## 1-(3-Aminopropyl)-2-pyrrolidone

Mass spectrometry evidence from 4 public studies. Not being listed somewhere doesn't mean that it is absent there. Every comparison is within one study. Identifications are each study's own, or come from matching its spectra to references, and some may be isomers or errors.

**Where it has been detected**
* blood serum (Mus musculus)	2 studies
* cecal contents (Mus musculus)	1 study
* cecal contents (Mus musculus with Clostridioides difficile)	1 study
* feces (Mus musculus)	1 study

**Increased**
* ozone vs air exposure, both on normal drinking water — serum of adult male C57BL/6J mice — 5× (n=8)
* antibiotic cocktail vs normal drinking water, both exposed to air — serum of adult male C57BL/6J mice — 3× (n=7)

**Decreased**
* 30 h after C. difficile challenge vs before challenge — cecal content of cefoperazone-treated adult C57BL/6 mice — 4.9× (n=7)